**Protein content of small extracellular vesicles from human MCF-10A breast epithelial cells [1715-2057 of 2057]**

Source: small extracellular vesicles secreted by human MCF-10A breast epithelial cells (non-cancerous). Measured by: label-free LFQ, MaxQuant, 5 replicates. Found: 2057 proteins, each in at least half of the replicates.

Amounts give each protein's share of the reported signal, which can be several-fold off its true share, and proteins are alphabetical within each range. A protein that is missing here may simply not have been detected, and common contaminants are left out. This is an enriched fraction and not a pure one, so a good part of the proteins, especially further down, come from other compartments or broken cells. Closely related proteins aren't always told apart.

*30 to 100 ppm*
gene	protein name
ACAT1	Acetyl-CoA acetyltransferase, mitochondrial
ACBD3	Golgi resident protein GCP60
AGL	Glycogen debranching enzyme
AGO2	Protein argonaute-2
AIP	AH receptor-interacting protein
APMAP	Adipocyte plasma membrane-associated protein
ARHGEF1	Rho guanine nucleotide exchange factor 1
ARL1	ADP-ribosylation factor-like protein 1
ASNS	Asparagine synthetase [glutamine-hydrolyzing]
ATG7	Ubiquitin-like modifier-activating enzyme ATG7
B4E2N5	InaD-like protein
BAX	Apoptosis regulator BAX
C11orf54	Ester hydrolase C11orf54
CASP3	Caspase-3
CCDC6	Coiled-coil domain-containing protein 6
CDK16	Cyclin-dependent kinase 16
CFB	Complement factor B
COASY	Bifunctional coenzyme A synthase
COMMD3	COMM domain-containing protein 3
COPG2	Coatomer subunit gamma-2
COPS2	COP9 signalosome complex subunit 2
CORO2A	Coronin-2A
CPNE2	Copine-2
CRYAB	Alpha-crystallin B chain
CUL4B	Cullin-4B
CUTA	Protein CutA
CYTH2/CYTH1	Cytohesin-2
DCTN3	Dynactin subunit 3
DOCK5	Dedicator of cytokinesis protein 5
DPP9	Dipeptidyl peptidase 9
EIF4G2	Eukaryotic translation initiation factor 4 gamma 2
ENG	Endoglin
EPHA2	Ephrin type-A receptor 2
EPHB4	Ephrin type-B receptor 4
EPN2	Epsin-2
ESYT2	Extended synaptotagmin-2
EXOC6B	Exocyst complex component 6B
FAM114A1	Protein NOXP20
GSTT2B/GSTT2	Glutathione S-transferase theta-2B
GYS1	Glycogen [starch] synthase, muscle
HMGA1	High mobility group protein HMG-I/HMG-Y
ITGB1BP1	Integrin beta-1-binding protein 1
JPT2	Jupiter microtubule associated homolog 2
KIF23	Kinesin-like protein KIF23
KPNA4	Importin subunit alpha-3
LAMTOR2	Ragulator complex protein LAMTOR2
LLGL1	Lethal(2) giant larvae protein homolog 1
LNPEP	Leucyl-cystinyl aminopeptidase
LUC7L2	Putative RNA-binding protein Luc7-like 2
METAP1	Methionine aminopeptidase 1
MMP14	Matrix metalloproteinase-14
MMS19	MMS19 nucleotide excision repair protein homolog
MPI	Mannose-6-phosphate isomerase
MPST	3-mercaptopyruvate sulfurtransferase
MST1R	Macrophage-stimulating protein receptor
NAE1	NEDD8-activating enzyme E1 regulatory subunit
NMT1	Glycylpeptide N-tetradecanoyltransferase 1
NPLOC4	Nuclear protein localization protein 4 homolog
NUDCD1	NudC domain-containing protein 1
PDCD5	Programmed cell death protein 5
PHLDA1	Pleckstrin homology-like domain family A member 1
PIP5K1C	Phosphatidylinositol 4-phosphate 5-kinase type-1 gamma
PIR	Pirin
PXDN	Peroxidasin homolog
RAD23A	UV excision repair protein RAD23 homolog A
RANBP2	E3 SUMO-protein ligase RanBP2
REL	Proto-oncogene c-Rel
RFTN1	Raftlin
RIPK1	Receptor-interacting serine/threonine-protein kinase 1
SAMD9	Sterile alpha motif domain-containing protein 9
SBF1	Myotubularin-related protein 5
SMURF1	E3 ubiquitin-protein ligase SMURF1
SNX5	Sorting nexin-5
SPAG1	Sperm-associated antigen 1
SPTBN2	Spectrin beta chain, non-erythrocytic 2
SSB	Lupus La protein
STAU1	Double-stranded RNA-binding protein Staufen homolog 1
STXBP5	Syntaxin-binding protein 5
TBC1D10B	TBC1 domain family member 10B
TBC1D9B	TBC1 domain family member 9B
TIAL1	Nucleolysin TIAR
TMA7/TMA7B	Translation machinery-associated protein 7
TMED10	Transmembrane emp24 domain-containing protein 10
TRAF7	E3 ubiquitin-protein ligase TRAF7
TXNDC5	Thioredoxin domain-containing protein 5
UNC45A	Protein unc-45 homolog A
USP46	Ubiquitin carboxyl-terminal hydrolase 46
WDR48	WD repeat-containing protein 48
WWP1	NEDD4-like E3 ubiquitin-protein ligase WWP1

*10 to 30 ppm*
gene name	protein name
ABCC3	ATP-binding cassette sub-family C member 3
ABCF2	ATP-binding cassette sub-family F member 2
ABRAXAS2	BRISC complex subunit Abraxas 2
ACAA2	3-ketoacyl-CoA thiolase, mitochondrial
ACAP2	Arf-GAP with coiled-coil, ANK repeat and PH domain-containing protein 2
ACE2	Angiotensin-converting enzyme 2
ACTL6A	Actin-like protein 6A
ACTR10	Actin-related protein 10
ACYP1	Acylphosphatase-1
ADA	Adenosine deaminase
ADRM1	Proteasomal ubiquitin receptor ADRM1
AIF1L	Allograft inflammatory factor 1-like
APH1A	Gamma-secretase subunit APH-1A
API5	Apoptosis inhibitor 5
APP	Amyloid-beta precursor protein
ARFGAP3	ADP-ribosylation factor GTPase-activating protein 3
ARFIP1	Arfaptin-1
ASCC3	Activating signal cointegrator 1 complex subunit 3
ATG3	Ubiquitin-like-conjugating enzyme ATG3
ATP10D	Phospholipid-transporting ATPase VD
ATP6V0A1	V-type proton ATPase 116 kDa subunit a 1
BTN3A1	Butyrophilin subfamily 3 member A1
BTN3A2	Butyrophilin subfamily 3 member A2
C1orf21	Uncharacterized protein C1orf21
CAD	Multifunctional protein CAD
CASP7	Caspase-7
CCDC69	Coiled-coil domain-containing protein 69
CELSR1	Cadherin EGF LAG seven-pass G-type receptor 1
CLASP1	CLIP-associating protein 1
COL4A1	Collagen alpha-1(IV) chain
COL4A2	Collagen alpha-2(IV) chain
COL6A3	Collagen alpha-3(VI) chain
COMMD9	COMM domain-containing protein 9
CORO7	Coronin-7
CS	Citrate synthase, mitochondrial
CSNK1G1	Casein kinase I isoform gamma-1
CZIB	CXXC motif containing zinc binding protein
DCAF7	DDB1- and CUL4-associated factor 7
DCXR	L-xylulose reductase
DDAH1	N(G),N(G)-dimethylarginine dimethylaminohydrolase 1
DDX19B	ATP-dependent RNA helicase DDX19B
DDX60	Probable ATP-dependent RNA helicase DDX60
DENND2D	DENN domain-containing protein 2D
DHRS7	Dehydrogenase/reductase SDR family member 7
DNAJB2	DnaJ homolog subfamily B member 2
DNAJC7	DnaJ homolog subfamily C member 7
DOCK7	Dedicator of cytokinesis protein 7
DOP1B	Protein DOP1B
DPY30	Protein dpy-30 homolog
DPYD	Dihydropyrimidine dehydrogenase [NADP(+)]
DRG1	Developmentally-regulated GTP-binding protein 1
DRG2	Developmentally-regulated GTP-binding protein 2
ECHS1	Enoyl-CoA hydratase, mitochondrial
EFNB2	Ephrin-B2
EIF2AK2	Interferon-induced, double-stranded RNA-activated protein kinase
EIF2B4	Translation initiation factor eIF2B subunit delta
EIF4B	Eukaryotic translation initiation factor 4B
ELP1	Elongator complex protein 1
ENOPH1	Enolase-phosphatase E1
ENTPD8	Ectonucleoside triphosphate diphosphohydrolase 8
EPN3	Epsin-3
EPS15	Epidermal growth factor receptor substrate 15
EPS15L1	Epidermal growth factor receptor substrate 15-like 1
ERLIN1	Erlin-1
ERLIN2	Erlin-2
ETFA	Electron transfer flavoprotein subunit alpha, mitochondrial
ETFB	Electron transfer flavoprotein subunit beta
FAM120A	Constitutive coactivator of PPAR-gamma-like protein 1
FAM83H	Protein FAM83H
FAM91A1	Protein FAM91A1
FARP2	FERM, ARHGEF and pleckstrin domain-containing protein 2
FARSA	Phenylalanine--tRNA ligase alpha subunit
FERMT1	Fermitin family homolog 1
FGR	Tyrosine-protein kinase Fgr
FLAD1	FAD synthase
FNBP1	Formin-binding protein 1
G3BP2	Ras GTPase-activating protein-binding protein 2
GAS6	Growth arrest-specific protein 6
GGA1	ADP-ribosylation factor-binding protein GGA1
GGA3	ADP-ribosylation factor-binding protein GGA3
GGPS1	Geranylgeranyl pyrophosphate synthase
GGT1/GGT3P/GGT2P	Glutathione hydrolase 1 proenzyme
GOLPH3	Golgi phosphoprotein 3
GPC1	Glypican-1
GTPBP1	GTP-binding protein 1
HBS1L	HBS1-like protein
HFE	Hereditary hemochromatosis protein
HNRNPH2	Heterogeneous nuclear ribonucleoprotein H2
HOMER1/HOMER3/HOMER2	Homer protein homolog 1
HSPBP1	Hsp70-binding protein 1
I6TRR8	non-specific serine/threonine protein kinase
IFIT5	Interferon-induced protein with tetratricopeptide repeats 5
IGF1R	Insulin-like growth factor 1 receptor
IPO4	Importin-4
KCNN4	Intermediate conductance calcium-activated potassium channel protein 4
KCTD9	BTB/POZ domain-containing protein KCTD9
KLC2	Kinesin light chain 2
KPNA3	Importin subunit alpha-4
LIMA1	LIM domain and actin-binding protein 1
MACROH2A1	Core histone macro-H2A.1
MAP2K4	Dual specificity mitogen-activated protein kinase kinase 4
MATR3	Matrin-3
MEMO1	Protein MEMO1
METAP2	Methionine aminopeptidase 2
MGST1	Microsomal glutathione S-transferase 1
MLST8	Target of rapamycin complex subunit LST8
MOB3A	MOB kinase activator 3A
MTM1	Myotubularin
MTOR	Serine/threonine-protein kinase mTOR
MYO5C	Unconventional myosin-Vc
MYO9B	Unconventional myosin-IXb
NAA25	N-alpha-acetyltransferase 25, NatB auxiliary subunit
NAV1	Neuron navigator 1
NCK2	Cytoplasmic protein NCK2
NCS1	Neuronal calcium sensor 1
NECTIN1	Nectin-1
NECTIN4	Nectin-4
NEDD4	E3 ubiquitin-protein ligase NEDD4
NFKB2	Nuclear factor NF-kappa-B p100 subunit
NHLRC2	NHL repeat-containing protein 2
NMI	N-myc-interactor
NOTCH2	Neurogenic locus notch homolog protein 2
NQO2	Ribosyldihydronicotinamide dehydrogenase [quinone]
NT5C3A	Cytosolic 5'-nucleotidase 3A
NUMA1	Nuclear mitotic apparatus protein 1
NUMB	Protein numb homolog
NXN	Nucleoredoxin
OSBPL10	Oxysterol-binding protein-related protein 10
OSMR	Oncostatin-M-specific receptor subunit beta
P4HA1	Prolyl 4-hydroxylase subunit alpha-1
PABPC4	Polyadenylate-binding protein 4
PABPN1	Polyadenylate-binding protein 2
PANX1	Pannexin-1
PDE12	2',5'-phosphodiesterase 12
PEA15	Astrocytic phosphoprotein PEA-15
PGM2L1	Glucose 1,6-bisphosphate synthase
PGM3	Phosphoacetylglucosamine mutase
PHKB	Phosphorylase b kinase regulatory subunit beta
PHLDA2	Pleckstrin homology-like domain family A member 2
PIGR	Polymeric immunoglobulin receptor
PIN4	Peptidyl-prolyl cis-trans isomerase NIMA-interacting 4
PIP4K2B	Phosphatidylinositol 5-phosphate 4-kinase type-2 beta
PLOD1	Procollagen-lysine,2-oxoglutarate 5-dioxygenase 1
PLPBP	Pyridoxal phosphate homeostasis protein
PLPP1	Phospholipid phosphatase 1
POLR2H	DNA-directed RNA polymerases I, II, and III subunit RPABC3
PPAT	Amidophosphoribosyltransferase
PPP1R14B	Protein phosphatase 1 regulatory subunit 14B
PPP4R1	Serine/threonine-protein phosphatase 4 regulatory subunit 1
PRKAR2B	cAMP-dependent protein kinase type II-beta regulatory subunit
PSMF1	Proteasome inhibitor PI31 subunit
PTPN23	Tyrosine-protein phosphatase non-receptor type 23
PTPRH	Receptor-type tyrosine-protein phosphatase H
PUDP	Pseudouridine-5'-phosphatase
PYCR3	Pyrroline-5-carboxylate reductase 3
RAB3GAP2	Rab3 GTPase-activating protein non-catalytic subunit
RANBP3	Ran-binding protein 3
RASA2	Ras GTPase-activating protein 2
RASSF5	Ras association domain-containing protein 5
RBX1	E3 ubiquitin-protein ligase RBX1
RCC2	Protein RCC2
REPS1	RalBP1-associated Eps domain-containing protein 1
RIC8A	Chaperone Ric-8A
RIPOR1	Rho family-interacting cell polarization regulator 1
RIPOR2	Rho family-interacting cell polarization regulator 2
RNF114	E3 ubiquitin-protein ligase RNF114
RPL38	Large ribosomal subunit protein eL38
RPS6KA3	Ribosomal protein S6 kinase alpha-3
RTCA	RNA 3'-terminal phosphate cyclase
SCRN1	Secernin-1
SCYL2	SCY1-like protein 2
SDSL	Serine dehydratase-like
SEC22B	Vesicle-trafficking protein SEC22b
SEC24B	Protein transport protein Sec24B
SEC61B	Protein transport protein Sec61 subunit beta
SERPINE1	Plasminogen activator inhibitor 1
SERPINH1	Serpin H1
SESTD1	SEC14 domain and spectrin repeat-containing protein 1
SF1	Splicing factor 1
SF3B1	Splicing factor 3B subunit 1
SH3KBP1	SH3 domain-containing kinase-binding protein 1
SLC5A6	Sodium-dependent multivitamin transporter
SLC7A1	High affinity cationic amino acid transporter 1
SNAP29	Synaptosomal-associated protein 29
SPART	Spartin
SPAST	Spastin
SPATS2L	SPATS2-like protein
SSR4	Translocon-associated protein subunit delta
STK4	Serine/threonine-protein kinase 4
SURF4	Surfeit locus protein 4
TGM2	Protein-glutamine gamma-glutamyltransferase 2
TIMM13	Mitochondrial import inner membrane translocase subunit Tim13
TLNRD1	Talin rod domain-containing protein 1
TLR3	Toll-like receptor 3
TNFRSF10B	Tumor necrosis factor receptor superfamily member 10B
TNK1	Non-receptor tyrosine-protein kinase TNK1
TNPO2	Transportin-2
TNPO3	Transportin-3
TRADD	Tumor necrosis factor receptor type 1-associated DEATH domain protein
UACA	Uveal autoantigen with coiled-coil domains and ankyrin repeats
UBA3	NEDD8-activating enzyme E1 catalytic subunit
UCHL5	Ubiquitin carboxyl-terminal hydrolase isozyme L5
UEVLD	Ubiquitin-conjugating enzyme E2 variant 3
UFD1	Ubiquitin recognition factor in ER-associated degradation protein 1
UGDH	UDP-glucose 6-dehydrogenase
UROD	Uroporphyrinogen decarboxylase
USP15	Ubiquitin carboxyl-terminal hydrolase 15
USP7	Ubiquitin carboxyl-terminal hydrolase 7
UTRN	Utrophin
VPS26B	Vacuolar protein sorting-associated protein 26B
VPS53	Vacuolar protein sorting-associated protein 53 homolog
WASHC4	WASH complex subunit 4
WASHC5	WASH complex subunit 5
WDFY1	WD repeat and FYVE domain-containing protein 1
WDR44	WD repeat-containing protein 44
XRCC5	X-ray repair cross-complementing protein 5
YTHDF3/YTHDF1	YTH domain-containing family protein 3

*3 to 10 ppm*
gene	name
ACADM	Medium-chain specific acyl-CoA dehydrogenase, mitochondrial
ALDH3A2	Aldehyde dehydrogenase family 3 member A2
ANKRD28	Serine/threonine-protein phosphatase 6 regulatory ankyrin repeat subunit A
CCDC22	Coiled-coil domain-containing protein 22
COL12A1	Collagen alpha-1(XII) chain
COMMD1	COMM domain-containing protein 1
COMMD10	COMM domain-containing protein 10
COMMD2	COMM domain-containing protein 2
CPD	Carboxypeptidase D
EPHB2	Ephrin type-B receptor 2
FAM98A	Protein FAM98A
FERMT2	Fermitin family homolog 2
FMNL1	Formin-like protein 1
FRMD6	FERM domain-containing protein 6
GAN	Gigaxonin
GLMN	Glomulin
GSTZ1	Maleylacetoacetate isomerase
HADHA	Trifunctional enzyme subunit alpha, mitochondrial
HIBCH	3-hydroxyisobutyryl-CoA hydrolase, mitochondrial
HSBP1	Heat shock factor-binding protein 1
MET	Hepatocyte growth factor receptor
NF1	Neurofibromin
NINJ1	Ninjurin-1
NT5DC1	5'-nucleotidase domain-containing protein 1
RMDN3	Regulator of microtubule dynamics protein 3
RNF213	E3 ubiquitin-protein ligase RNF213
SF3A1	Splicing factor 3A subunit 1
SLC4A7	Sodium bicarbonate cotransporter 3
STRADA	STE20-related kinase adapter protein alpha
TIMP3	Metalloproteinase inhibitor 3
TRIP12	E3 ubiquitin-protein ligase TRIP12
VPS33A	Vacuolar protein sorting-associated protein 33A
VPS50	Syndetin
WWP2	NEDD4-like E3 ubiquitin-protein ligase WWP2
ZW10	Centromere/kinetochore protein zw10 homolog

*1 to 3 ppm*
gene name	name
SH3RF1	E3 ubiquitin-protein ligase SH3RF1

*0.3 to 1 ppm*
symbol	description
STYK1	Tyrosine-protein kinase STYK1